# C6orf141 (Uncharacterized protein C6orf141), Homo sapiens

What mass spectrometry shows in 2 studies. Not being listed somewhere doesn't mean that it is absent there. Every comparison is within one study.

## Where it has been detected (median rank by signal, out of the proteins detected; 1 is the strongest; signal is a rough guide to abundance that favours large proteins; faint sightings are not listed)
• AsPC-1 cells — #3300 of 6700 (1 study)

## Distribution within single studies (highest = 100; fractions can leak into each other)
• AsPC-1 cells 100, SW1990 cells 1

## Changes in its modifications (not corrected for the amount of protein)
• S25 phosphorylation (Q5SZD1): cisplatin for 24 h vs untreated, V5 control cells, in human OVCAR5 ovarian cancer cells: quantified only in V5 untreated (n=4)